## Mus musculus Tpbg (Trophoblast glycoprotein)

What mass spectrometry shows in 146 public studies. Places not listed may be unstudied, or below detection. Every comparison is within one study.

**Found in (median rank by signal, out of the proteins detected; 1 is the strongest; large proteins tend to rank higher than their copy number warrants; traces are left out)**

• cortex | #1600 of 6700 (1 study)
• NIH-3T3 cells | #1600 of 6800 (3 studies, 1100 to 3500)
• nucleus accumbens | #1600 of 5400 (1 study)
• frontal cortex | #1500 of 4200 (1 study)
• muscle stem cells | #2000 of 6900 (1 study)
• GT1-7 cells | #1500 of 3700 (1 study)
• C2C12 myotubes | #1800 of 5400 (2 studies, 1700 to 1900)
• hypothalamus | #2200 of 6700 (4 studies, 2000 to 3300)
• olfactory bulb | #1700 of 3600 (1 study)
• astrocytes | #2500 of 6800 (2 studies, 980 to 4100)
• renal proximal tubule cells | #1400 of 2000 (1 study)
• KP-1 cells | #1900 of 3600 (1 study)
• neural retina | #2600 of 6200 (2 studies, 2000 to 3200)
• primary myoblasts | #2300 of 5000 (2 studies, 2200 to 2500)
• podocytes | #2800 of 7400 (1 study)
• retina | #2700 of 6100 (5 studies, 2000 to 4000)
• hippocampal neurons | #3000 of 7300 (2 studies, 2200 to 3800)
• fibroblasts | #2800 of 6400 (2 studies, 2500 to 3100)
• embryonic fibroblasts | #2800 of 6400 (16 studies, middle half 2300 to 3400)
• C2C12 cells | #2800 of 6100 (2 studies)
• pancreatic cancer cells | #3000 of 7100 (1 study)
• posterior presomitic mesoderm | #3200 of 7400 (1 study)
• KPK cells | #2300 of 3700 (1 study)
• pericytes | #2700 of 5000 (1 study)
• brain | #3000 of 5900 (26 studies, middle half 2400 to 3900)
• anterior presomitic mesoderm | #3400 of 7500 (1 study)
• hippocampus | #3100 of 6200 (10 studies, middle half 2900 to 3300)
• neocortex | #2900 of 5100 (1 study)
• thalamus | #3800 of 8800 (1 study)
• cortical cultures | #2600 of 4200 (1 study)
• NCU10K cells | #2500 of 3600 (1 study)
• tenocytes | #3200 of 6200 (1 study)
• brain endothelial cells | #3300 of 6400 (2 studies, 3000 to 3600)
• cerebral cortex | #3500 of 6800 (6 studies, 2200 to 5300)
• bEnd.3 cells | #3200 of 5300 (2 studies, 2600 to 3700)
• cortical cultures (Mus musculus with Human alphaherpesvirus 1) | #2800 of 4100 (1 study)
• prefrontal cortex | #3300 of 5700 (2 studies, 3100 to 3600)
• embryonic stem cells | #3900 of 7700 (2 studies, 3800 to 4000)
• somites | #3900 of 7500 (1 study)
• striatum | #4100 of 7800 (3 studies, 2900 to 4300)
• mIMCD3 cells | #3400 of 5400 (1 study)
• cerebellum | #3800 of 6500 (2 studies, 2900 to 4800)
• spinal cord neural stem cells | #3500 of 5400 (1 study)
• small cell lung cancer cells | #3700 of 5700 (1 study)
• lung fibroblasts | #4200 of 7100 (1 study)
• pancreatic epithelial cells | #3700 of 5400 (1 study)
• cortical neurons | #4500 of 7700 (2 studies, 4200 to 4700)
• primary neurons | #5000 of 9200 (1 study)
• cultured microglia | #4800 of 7000 (1 study)
• Neuro-2a cells | #4900 of 7200 (2 studies, 4700 to 5200)
• spinal cord stem cell cultures | #5200 of 7700 (1 study)

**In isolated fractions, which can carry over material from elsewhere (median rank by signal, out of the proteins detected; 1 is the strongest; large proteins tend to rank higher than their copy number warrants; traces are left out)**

• embryonic stem cells, cell surface | #180 of 1000 (1 study)
• dental epithelium, nucleus | #380 of 2000 (1 study)
• dermal microvascular endothelial cells, extracellular vesicles | #550 of 3300 (1 study)
• brain, extracellular vesicles | #940 of 3700 (1 study)
• small intestinal epithelial cells, membranes | #1500 of 6400 (1 study)
• mesothelial cells, membranes | #1800 of 6000 (1 study)

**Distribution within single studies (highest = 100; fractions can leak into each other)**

• brain 100, kidney 24, liver 22
• brain 100, large intestine 15, stomach 12
• paw skin 100, dorsal spinal cord 66
• fractions of 4T1 cells: motile vesicles 100, 2800 g pellet 22, blebbisomes 15, small extracellular vesicles 13, down to large extracellular vesicles 12

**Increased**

• trametinib plus nintedanib (3 days) vs untreated — secreted proteins in concentrated culture supernatant of mouse 9091 pancreatic cancer cells — 2-fold (n=3)
• trametinib plus nintedanib (7 days) vs untreated — secreted proteins in concentrated culture supernatant of mouse 9091 pancreatic cancer cells — 2.9-fold (n=3)
• Compound 27 Elovl1 inhibitor (5 days) vs vehicle — cytoplasmic fraction of bone marrow cells from INR leukemic mice co-cultured with bone marrow endothelial cells — 1.9-fold (n=3)
• Igf2 GGCT motif deletion vs wild type — C2C12 mouse myoblast cell lysates — 1.5-fold
• pexidartinib (PLX3397) microglia depletion vs untreated control — cerebrospinal fluid of 3-month-old C57BL/6J mice — 2.3-fold (n=9)
• CYLD-deficient vs wild-type, day 3 of reprogramming — mouse embryonic fibroblasts and early iPSC colonies during reprogramming with Yamanaka factors — 2.4-fold (n=3)
• 6 h of epiblast-like cell induction vs untreated — mouse embryonic stem cells (E14TG2a) differentiated towards epiblast-like cells — 3-fold (n=4)
• Ctu1 knockout vs control, both DMSO — mouse EPP2 pancreatic cancer cells with doxycycline-induced Cas9 — 1.5-fold (n=5)
• Elp3 knockout vs control, both DMSO — mouse EPP2 pancreatic cancer cells with doxycycline-induced Cas9 — 2-fold (n=5)
• Elp3 knockout vs control, both with 50 nM rapamycin — mouse EPP2 pancreatic cancer cells with doxycycline-induced Cas9 — 1.7-fold (n=5)
• 72 h vs 0 h — mouse embryonic stem cell-derived gastruloids — quantified only in 72 h (n=3)
• 96 h vs 0 h — mouse embryonic stem cell-derived gastruloids — quantified only in 96 h (n=3)
• 120 h vs 0 h — mouse embryonic stem cell-derived gastruloids — 1.7-fold (n=3)
• type 2 diabetes (DMSO vehicle) vs healthy control — hippocampus of adult mice — 1.8-fold (n=4)
• Foxn1 overexpression vs GFP control, both in normoxia — cultured mouse keratinocytes co-cultured with dermal fibroblasts — 2.4-fold
• Foxn1 overexpression vs GFP control, both in hypoxia — cultured mouse keratinocytes co-cultured with dermal fibroblasts — 2.1-fold
• liver-specific Uox knockout vs control — kidney of mice with hepatocyte-specific Uox deletion and control mice — quantified only in Uox cko (n=6)
• anti-THSD7A IgG vs control IgG, in wild-type mice — isolated glomeruli of mice — 1.9-fold (n=7)
• osmotic stress (sucrose 450 mosm/L, 24 h) vs control medium, both mock transfected — mouse embryonic fibroblast (MEF) cells — 4.1-fold (n=5)
• osmotic stress (sucrose 450 mosm/L, 24 h) vs control medium, both Bpgm knockdown — mouse embryonic fibroblast (MEF) cells — 2.6-fold (n=5)

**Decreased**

• aged vs postnatal day 25 — brain of mice — 2.2-fold (n=3)
• day 3 vs day 0 of reprogramming, CYLD-deficient — mouse embryonic fibroblasts and early iPSC colonies during reprogramming with Yamanaka factors — 2.2-fold (n=3)
• 1.5 mM IMT (48 h) vs untreated control — mouse embryonic fibroblasts — 2.4-fold (n=4)
• 48 h of epiblast-like cell induction vs untreated — mouse embryonic stem cells (E14TG2a) differentiated towards epiblast-like cells — 2.2-fold (n=4)
• 32 °C vs 37 °C, both in 350 mOsm/l medium — quiescent primary lung fibroblasts from mice, grown to confluence in culture — 1.5-fold (n=2)
• BB94 vs DMSO — conditioned medium of cultured pancreatic cancer cells derived from KPCP mouse tumors — 4.3-fold (n=3)
• ERK inhibitor (24 h) vs DMSO — primary myoblasts isolated from mouse gastrocnemius muscle and expanded in culture — 9.1-fold (n=3)
• Oat knockout vs heterozygous — retina of Oat mutant mouse line — 2.2-fold (n=4)
• imiquimod with vehicle gel vs vehicle gel only — back skin of adult mice — 1.9-fold (n=6)

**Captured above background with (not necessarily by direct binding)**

• LysoTag lysosome IP vs mock IP — anti-HA pull-downs from homozygous VPS35 D620N knock-in mouse embryonic fibroblasts — 4.7-fold (n=6)
• TMEM192-3xHA anti-HA LysoIP vs untagged background, cells without human APOE — anti-HA lysosome immunoprecipitates from mouse Neuro-2a neuroblastoma cells — 77-fold (n=3)

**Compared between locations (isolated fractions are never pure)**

• MoVes vs small EVs — extracellular vesicles from mouse 4T1 breast cancer cells — 8.4-fold higher (n=3)
• MoVes vs large EVs — extracellular vesicles from mouse 4T1 breast cancer cells — 6.9-fold higher (n=3)
• brain capillary fraction vs whole brain lysate — Mus musculus — 2.3-fold lower (n=4)
• isolated brain endothelial cells vs full brain tissue — Mus musculus — 2.2-fold lower (n=4)
• dorsal spinal cord vs dorsal root ganglia — Mus musculus — quantified only in Spinal cord (n=6)
• kidney vs brain — Mus musculus — 4.3-fold lower (n=2)
• liver vs brain — Mus musculus — 4.7-fold lower (n=2)

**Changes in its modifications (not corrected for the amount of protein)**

• S42 O-GalNAc glycosylation (Q9Z0L0): Galnt3 knockout vs wild type — submandibular gland of six-month-old female mice — 1.5-fold higher (n=2)
• S424 phosphorylation (Q9Z0L0): low dose SKF vs vehicle — striatum of mice — quantified only in vehicle (n=4)